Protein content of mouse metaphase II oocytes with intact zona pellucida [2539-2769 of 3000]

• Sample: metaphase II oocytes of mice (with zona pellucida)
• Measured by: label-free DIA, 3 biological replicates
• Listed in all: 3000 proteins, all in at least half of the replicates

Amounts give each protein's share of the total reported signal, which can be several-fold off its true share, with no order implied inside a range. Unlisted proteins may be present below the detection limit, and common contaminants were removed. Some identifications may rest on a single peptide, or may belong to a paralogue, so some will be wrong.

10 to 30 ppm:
{"Gene": "Abcb6", "Protein name": "ATP-binding cassette sub-family B member 6"}
{"Gene": "Abl2", "Protein name": "Tyrosine-protein kinase ABL2"}
{"Gene": "Acacb/Acaca", "Protein name": "Acetyl-CoA carboxylase 2"}
{"Gene": "Acadl", "Protein name": "Long-chain specific acyl-CoA dehydrogenase, mitochondrial"}
{"Gene": "Acads", "Protein name": "Short-chain specific acyl-CoA dehydrogenase, mitochondrial"}
{"Gene": "Actr10", "Protein name": "Actin-related protein 10"}
{"Gene": "Agr3", "Protein name": "Anterior gradient protein 3"}
{"Gene": "Ahsg", "Protein name": "Alpha-2-HS-glycoprotein"}
{"Gene": "Aktip", "Protein name": "AKT-interacting protein"}
{"Gene": "Alg10b", "Protein name": "Dol-P-Glc:Glc(2)Man(9)GlcNAc(2)-PP-Dol alpha-1,2-glucosyltransferase"}
{"Gene": "Ankrd17", "Protein name": "Ankyrin repeat domain-containing protein 17"}
{"Gene": "Ano10", "Protein name": "Anoctamin-10"}
{"Gene": "Apip", "Protein name": "Methylthioribulose-1-phosphate dehydratase"}
{"Gene": "Arfgef1", "Protein name": "Brefeldin A-inhibited guanine nucleotide-exchange protein 1"}
{"Gene": "Asph", "Protein name": "Aspartyl/asparaginyl beta-hydroxylase"}
{"Gene": "Atg3", "Protein name": "Ubiquitin-like-conjugating enzyme ATG3"}
{"Gene": "Atpaf1", "Protein name": "ATP synthase mitochondrial F1 complex assembly factor 1"}
{"Gene": "Bax", "Protein name": "Apoptosis regulator BAX"}
{"Gene": "Bet1", "Protein name": "BET1 homolog"}
{"Gene": "Bmp2k", "Protein name": "BMP-2-inducible protein kinase"}
{"Gene": "Bola1", "Protein name": "BolA-like protein 1"}
{"Gene": "Brd3/Brd4", "Protein name": "Bromodomain-containing protein 3"}
{"Gene": "Bsdc1", "Protein name": "BSD domain-containing protein 1"}
{"Gene": "C1qbp", "Protein name": "Complement component 1 Q subcomponent-binding protein, mitochondrial"}
{"Gene": "Camkmt", "Protein name": "Calmodulin-lysine N-methyltransferase"}
{"Gene": "Capns1", "Protein name": "Calpain small subunit 1"}
{"Gene": "Caprin2", "Protein name": "Caprin-2"}
{"Gene": "Ccdc50", "Protein name": "Coiled-coil domain-containing protein 50"}
{"Gene": "Ccz1", "Protein name": "Vacuolar fusion protein CCZ1 homolog"}
{"Gene": "Cd151", "Protein name": "CD151 antigen"}
{"Gene": "Cds2", "Protein name": "Phosphatidate cytidylyltransferase 2"}
{"Gene": "Cetn2", "Protein name": "Centrin-2"}
{"Gene": "Cfap298", "Protein name": "Cilia- and flagella-associated protein 298"}
{"Gene": "Clcc1", "Protein name": "Chloride channel CLIC-like protein 1"}
{"Gene": "Clip1", "Protein name": "CAP-Gly domain-containing linker protein 1"}
{"Gene": "Cmas", "Protein name": "N-acylneuraminate cytidylyltransferase"}
{"Gene": "Cnot10", "Protein name": "CCR4-NOT transcription complex subunit 10"}
{"Gene": "Cnot7", "Protein name": "CCR4-NOT transcription complex subunit 7"}
{"Gene": "Coa7", "Protein name": "Cytochrome c oxidase assembly factor 7"}
{"Gene": "Coq3", "Protein name": "Ubiquinone biosynthesis O-methyltransferase, mitochondrial"}
{"Gene": "Cpsf1", "Protein name": "Cleavage and polyadenylation specificity factor subunit 1"}
{"Gene": "Cryz", "Protein name": "Quinone oxidoreductase"}
{"Gene": "Cwc25", "Protein name": "Pre-mRNA-splicing factor CWC25 homolog"}
{"Gene": "Dazap1", "Protein name": "DAZ-associated protein 1"}
{"Gene": "Ddx28", "Protein name": "Probable ATP-dependent RNA helicase DDX28"}
{"Gene": "Diras2", "Protein name": "GTP-binding protein Di-Ras2"}
{"Gene": "Dock8", "Protein name": "Dedicator of cytokinesis protein 8"}
{"Gene": "Ect2", "Protein name": "Protein ECT2"}
{"Gene": "Edrf1", "Protein name": "Erythroid differentiation-related factor 1"}
{"Gene": "Eif3m", "Protein name": "Eukaryotic translation initiation factor 3 subunit M"}
{"Gene": "Eif4g3", "Protein name": "Eukaryotic translation initiation factor 4 gamma 3"}
{"Gene": "Entpd2", "Protein name": "Ectonucleoside triphosphate diphosphohydrolase 2"}
{"Gene": "Epn1/Epn3", "Protein name": "Epsin-1"}
{"Gene": "Eppk1", "Protein name": "Epiplakin"}
{"Gene": "Ergic2", "Protein name": "Endoplasmic reticulum-Golgi intermediate compartment protein 2"}
{"Gene": "Ero1a", "Protein name": "ERO1-like protein alpha"}
{"Gene": "Esyt2", "Protein name": "Extended synaptotagmin-2"}
{"Gene": "Evpl", "Protein name": "Envoplakin"}
{"Gene": "Ewsr1", "Protein name": "RNA-binding protein EWS"}
{"Gene": "Exosc4", "Protein name": "Exosome complex component RRP41"}
{"Gene": "Fdps", "Protein name": "Farnesyl pyrophosphate synthase"}
{"Gene": "Gch1", "Protein name": "GTP cyclohydrolase 1"}
{"Gene": "Gdi1", "Protein name": "Rab GDP dissociation inhibitor alpha"}
{"Gene": "Get4", "Protein name": "Golgi to ER traffic protein 4 homolog"}
{"Gene": "Gigyf2", "Protein name": "GRB10-interacting GYF protein 2"}
{"Gene": "Gins3", "Protein name": "DNA replication complex GINS protein PSF3"}
{"Gene": "Gna13", "Protein name": "Guanine nucleotide-binding protein subunit alpha-13"}
{"Gene": "Gnpat", "Protein name": "Dihydroxyacetone phosphate acyltransferase"}
{"Gene": "Golph3", "Protein name": "Golgi phosphoprotein 3"}
{"Gene": "Gripap1", "Protein name": "GRIP1-associated protein 1"}
{"Gene": "Gtpbp1", "Protein name": "GTP-binding protein 1"}
{"Gene": "H2ac20/Hist2h2aa1", "Protein name": "Histone H2A type 2-C"}
{"Gene": "H2bc1", "Protein name": "Histone H2B type 1-A"}
{"Gene": "Hbs1l", "Protein name": "HBS1-like protein"}
{"Gene": "Hddc2", "Protein name": "5'-deoxynucleotidase HDDC2"}
{"Gene": "Hgh1", "Protein name": "Protein HGH1 homolog"}
{"Gene": "Hjurp", "Protein name": "Holliday junction recognition protein"}
{"Gene": "Hmgn5", "Protein name": "High mobility group nucleosome-binding domain-containing protein 5"}
{"Gene": "Hsd17b12", "Protein name": "Very-long-chain 3-oxoacyl-CoA reductase"}
{"Gene": "Hsdl1", "Protein name": "Inactive hydroxysteroid dehydrogenase-like protein 1"}
{"Gene": "Htatsf1", "Protein name": "17S U2 SnRNP complex component HTATSF1"}
{"Gene": "Ifrd1", "Protein name": "Interferon-related developmental regulator 1"}
{"Gene": "Impa1", "Protein name": "Inositol monophosphatase 1"}
{"Gene": "Ipcef1", "Protein name": "Interactor protein for cytohesin exchange factors 1"}
{"Gene": "Kct2", "Protein name": "Keratinocyte-associated transmembrane protein 2"}
{"Gene": "Kctd10", "Protein name": "BTB/POZ domain-containing adapter for CUL3-mediated RhoA degradation protein 3"}
{"Gene": "Khsrp", "Protein name": "Far upstream element-binding protein 2"}
{"Gene": "Kyat3", "Protein name": "Kynurenine--oxoglutarate transaminase 3"}
{"Gene": "Lamtor3", "Protein name": "Ragulator complex protein LAMTOR3"}
{"Gene": "Limd2", "Protein name": "LIM domain-containing protein 2"}
{"Gene": "Lmf2", "Protein name": "Lipase maturation factor 2"}
{"Gene": "Lsm12", "Protein name": "Protein LSM12"}
{"Gene": "Ltf", "Protein name": "Lactotransferrin"}
{"Gene": "Map4k4", "Protein name": "Mitogen-activated protein kinase kinase kinase kinase 4"}
{"Gene": "Marcksl1", "Protein name": "MARCKS-related protein"}
{"Gene": "Marf1", "Protein name": "Meiosis regulator and mRNA stability factor 1"}
{"Gene": "Mavs", "Protein name": "Mitochondrial antiviral-signaling protein"}
{"Gene": "Mcmbp", "Protein name": "Mini-chromosome maintenance complex-binding protein"}
{"Gene": "Mctp2", "Protein name": "Multiple C2 and transmembrane domain-containing protein 2"}
{"Gene": "Med22", "Protein name": "Mediator of RNA polymerase II transcription subunit 22"}
{"Gene": "Memo1", "Protein name": "Protein MEMO1"}
{"Gene": "Men1", "Protein name": "Menin"}
{"Gene": "Metap1d", "Protein name": "Methionine aminopeptidase 1D, mitochondrial"}
{"Gene": "Mfn1", "Protein name": "Mitofusin-1"}
{"Gene": "Mipep", "Protein name": "Mitochondrial intermediate peptidase"}
{"Gene": "Mlh1", "Protein name": "DNA mismatch repair protein Mlh1"}
{"Gene": "Mob1b/Mob1a", "Protein name": "MOB kinase activator 1B"}
{"Gene": "Mos", "Protein name": "Proto-oncogene serine/threonine-protein kinase mos"}
{"Gene": "Mrpl58", "Protein name": "Large ribosomal subunit protein mL62"}
{"Gene": "Ms4a1", "Protein name": "B-lymphocyte antigen CD20"}
{"Gene": "Mtfr2", "Protein name": "Mitochondrial fission regulator 2"}
{"Gene": "Myo5a", "Protein name": "Unconventional myosin-Va"}
{"Gene": "Myog", "Protein name": "Myogenin"}
{"Gene": "Myom2", "Protein name": "Myomesin 2"}
{"Gene": "Ndufb7", "Protein name": "NADH dehydrogenase [ubiquinone] 1 beta subcomplex subunit 7"}
{"Gene": "Ndufs6", "Protein name": "NADH dehydrogenase [ubiquinone] iron-sulfur protein 6, mitochondrial"}
{"Gene": "Ndufv2", "Protein name": "NADH dehydrogenase [ubiquinone] flavoprotein 2, mitochondrial"}
{"Gene": "Nkiras1", "Protein name": "NF-kappa-B inhibitor-interacting Ras-like protein 1"}
{"Gene": "Nle1", "Protein name": "Notchless protein homolog 1"}
{"Gene": "Nmd3", "Protein name": "60S ribosomal export protein NMD3"}
{"Gene": "Nrbp1", "Protein name": "Nuclear receptor-binding protein"}
{"Gene": "Ntpcr", "Protein name": "Cancer-related nucleoside-triphosphatase homolog"}
{"Gene": "Nubp2", "Protein name": "Cytosolic Fe-S cluster assembly factor NUBP2"}
{"Gene": "Numa1", "Protein name": "Nuclear mitotic apparatus protein 1"}
{"Gene": "Nup35", "Protein name": "Nucleoporin NUP35"}
{"Gene": "Oas1h", "Protein name": "2',5'-oligoadenylate synthetase-like 6"}
{"Gene": "Oga", "Protein name": "Protein O-GlcNAcase"}
{"Gene": "Ogfod3", "Protein name": "2-oxoglutarate and iron-dependent oxygenase domain-containing protein 3"}
{"Gene": "Or10ag57", "Protein name": "Olfactory receptor"}
{"Gene": "Osbpl10", "Protein name": "Oxysterol-binding protein-related protein 10"}
{"Gene": "Oser1", "Protein name": "Oxidative stress-responsive serine-rich protein 1"}
{"Gene": "P3h1", "Protein name": "Prolyl 3-hydroxylase 1"}
{"Gene": "Phospho2", "Protein name": "Pyridoxal phosphate phosphatase PHOSPHO2"}
{"Gene": "Pip4k2a", "Protein name": "Phosphatidylinositol 5-phosphate 4-kinase type-2 alpha"}
{"Gene": "Pla2g6", "Protein name": "85/88 kDa calcium-independent phospholipase A2"}
{"Gene": "Plpp3", "Protein name": "Phospholipid phosphatase 3"}
{"Gene": "Pnma6e", "Protein name": "PNMA family member 6E"}
{"Gene": "Pnpla6", "Protein name": "Patatin-like phospholipase domain-containing protein 6"}
{"Gene": "Ppa2", "Protein name": "Inorganic pyrophosphatase 2, mitochondrial"}
{"Gene": "Ppie", "Protein name": "Peptidyl-prolyl cis-trans isomerase E"}
{"Gene": "Ppil1", "Protein name": "Peptidyl-prolyl cis-trans isomerase-like 1"}
{"Gene": "Ppil4", "Protein name": "Peptidyl-prolyl cis-trans isomerase-like 4"}
{"Gene": "Ppp1r2", "Protein name": "Protein phosphatase inhibitor 2"}
{"Gene": "Ppp1r9b", "Protein name": "Neurabin-2"}
{"Gene": "Ppwd1", "Protein name": "Peptidylprolyl isomerase domain and WD repeat-containing protein 1"}
{"Gene": "Prkd1/Prkd3", "Protein name": "Serine/threonine-protein kinase D1"}
{"Gene": "Prxl2b", "Protein name": "Prostamide/prostaglandin F synthase"}
{"Gene": "Psmb8", "Protein name": "Proteasome subunit beta type-8"}
{"Gene": "Q3UE31", "Protein name": "Uncharacterized protein KIAA0930 homolog"}
{"Gene": "Q9CYI0", "Protein name": "Protein Njmu-R1"}
{"Gene": "Rab32", "Protein name": "Ras-related protein Rab-32"}
{"Gene": "Rab8b", "Protein name": "Ras-related protein Rab-8B"}
{"Gene": "Rabggtb", "Protein name": "Geranylgeranyl transferase type-2 subunit beta"}
{"Gene": "Rad51", "Protein name": "DNA repair protein RAD51 homolog 1"}
{"Gene": "Rbm25", "Protein name": "RNA-binding protein 25"}
{"Gene": "Retreg3", "Protein name": "Reticulophagy regulator 3"}
{"Gene": "Rgs2", "Protein name": "Regulator of G-protein signaling 2"}
{"Gene": "Rims2", "Protein name": "Regulating synaptic membrane exocytosis protein 2"}
{"Gene": "Rnf14", "Protein name": "E3 ubiquitin-protein ligase RNF14"}
{"Gene": "Rnf34", "Protein name": "E3 ubiquitin-protein ligase RNF34"}
{"Gene": "RO60", "Protein name": "RNA-binding protein Ro60"}
{"Gene": "Rps24", "Protein name": "Small ribosomal subunit protein eS24"}
{"Gene": "Rps6kb1", "Protein name": "Ribosomal protein S6 kinase beta-1"}
{"Gene": "S100a16", "Protein name": "Protein S100-A16"}
{"Gene": "Selenof", "Protein name": "Selenoprotein F"}
{"Gene": "Serac1", "Protein name": "Protein SERAC1"}
{"Gene": "Serpina3k", "Protein name": "Serine protease inhibitor A3K"}
{"Gene": "Set", "Protein name": "Protein SET"}
{"Gene": "Sf1", "Protein name": "Splicing factor 1"}
{"Gene": "Shtn1", "Protein name": "Shootin-1"}
{"Gene": "Slain1", "Protein name": "SLAIN motif-containing protein 1"}
{"Gene": "Slc25a14", "Protein name": "Brain mitochondrial carrier protein 1"}
{"Gene": "Smap1", "Protein name": "Stromal membrane-associated protein 1"}
{"Gene": "Smarcc1", "Protein name": "SWI/SNF complex subunit SMARCC1"}
{"Gene": "Smchd1", "Protein name": "Structural maintenance of chromosomes flexible hinge domain-containing protein 1"}
{"Gene": "Snapin", "Protein name": "SNARE-associated protein Snapin"}
{"Gene": "Snrpf", "Protein name": "Small nuclear ribonucleoprotein F"}
{"Gene": "Spc24", "Protein name": "Kinetochore protein Spc24"}
{"Gene": "Spc25", "Protein name": "Kinetochore protein Spc25"}
{"Gene": "Sptan1", "Protein name": "Spectrin alpha chain, non-erythrocytic 1"}
{"Gene": "Srrm1", "Protein name": "Serine/arginine repetitive matrix protein 1"}
{"Gene": "Ssr3", "Protein name": "Translocon-associated protein subunit gamma"}
{"Gene": "Stk24", "Protein name": "Serine/threonine-protein kinase 24"}
{"Gene": "Stk25", "Protein name": "Serine/threonine-protein kinase 25"}
{"Gene": "Stk35", "Protein name": "Serine/threonine-protein kinase 35"}
{"Gene": "Strn3", "Protein name": "Striatin-3"}
{"Gene": "Stx7", "Protein name": "Syntaxin-7"}
{"Gene": "Stxbp1", "Protein name": "Syntaxin-binding protein 1"}
{"Gene": "Styk1", "Protein name": "Tyrosine-protein kinase STYK1"}
{"Gene": "Supt6h", "Protein name": "Transcription elongation factor SPT6"}
{"Gene": "Swi5", "Protein name": "DNA repair protein SWI5 homolog"}
{"Gene": "Taf7", "Protein name": "Transcription initiation factor TFIID subunit 7"}
{"Gene": "Taf8", "Protein name": "Transcription initiation factor TFIID subunit 8"}
{"Gene": "Tango2", "Protein name": "Transport and Golgi organization 2 homolog"}
{"Gene": "Tbc1d10b", "Protein name": "TBC1 domain family member 10B"}
{"Gene": "Tbc1d14", "Protein name": "TBC1 domain family member 14"}
{"Gene": "Tbc1d9b", "Protein name": "TBC1 domain family member 9B"}
{"Gene": "Tcl1b1", "Protein name": "Protein TCL1B1"}
{"Gene": "Tdp1", "Protein name": "Tyrosyl-DNA phosphodiesterase 1"}
{"Gene": "Tex19.2", "Protein name": "Testis-expressed protein 19.2"}
{"Gene": "Tk2", "Protein name": "Thymidine kinase 2, mitochondrial"}
{"Gene": "Tkfc", "Protein name": "Triokinase/FMN cyclase"}
{"Gene": "Tmed2", "Protein name": "Transmembrane emp24 domain-containing protein 2"}
{"Gene": "Tmpo", "Protein name": "Lamina-associated polypeptide 2, isoforms alpha/zeta"}
{"Gene": "Tomm20", "Protein name": "Mitochondrial import receptor subunit TOM20 homolog"}
{"Gene": "Top2a", "Protein name": "DNA topoisomerase 2-alpha"}
{"Gene": "Top3b", "Protein name": "DNA topoisomerase 3-beta-1"}
{"Gene": "Tpm1", "Protein name": "Tropomyosin alpha-1 chain"}
{"Gene": "Trappc2", "Protein name": "Trafficking protein particle complex subunit 2"}
{"Gene": "Trnt1", "Protein name": "CCA tRNA nucleotidyltransferase 1, mitochondrial"}
{"Gene": "Tsc22d2", "Protein name": "TSC22 domain family protein 2"}
{"Gene": "Tubgcp2", "Protein name": "Gamma-tubulin complex component 2"}
{"Gene": "Txndc9", "Protein name": "Thioredoxin domain-containing protein 9"}
{"Gene": "Txnrd3", "Protein name": "Thioredoxin reductase 3"}
{"Gene": "Ubxn7", "Protein name": "UBX domain-containing protein 7"}
{"Gene": "Uqcrh", "Protein name": "Cytochrome b-c1 complex subunit 6, mitochondrial"}
{"Gene": "Usp2", "Protein name": "Ubiquitin carboxyl-terminal hydrolase 2"}
{"Gene": "Usp28", "Protein name": "Ubiquitin carboxyl-terminal hydrolase 28"}
{"Gene": "Usp8", "Protein name": "Ubiquitin carboxyl-terminal hydrolase 8"}
{"Gene": "Vps45", "Protein name": "Vacuolar protein sorting-associated protein 45"}
{"Gene": "Vtn", "Protein name": "Vitronectin"}
{"Gene": "Wdr11", "Protein name": "WD repeat-containing protein 11"}
{"Gene": "Wdr26", "Protein name": "WD repeat-containing protein 26"}
{"Gene": "Wdr76", "Protein name": "WD repeat-containing protein 76"}
{"Gene": "Zbtb8os", "Protein name": "Protein archease"}
{"Gene": "Zc3h14", "Protein name": "Zinc finger CCCH domain-containing protein 14"}
{"Gene": "Zdhhc13", "Protein name": "Palmitoyltransferase ZDHHC13"}

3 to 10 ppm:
{"Gene": "Haus1", "Protein": "HAUS augmin-like complex subunit 1"}
{"Gene": "Hccs", "Protein": "Holocytochrome c-type synthase"}
{"Gene": "Mastl", "Protein": "Serine/threonine-protein kinase greatwall"}
{"Gene": "Timm23", "Protein": "Mitochondrial import inner membrane translocase subunit Tim23"}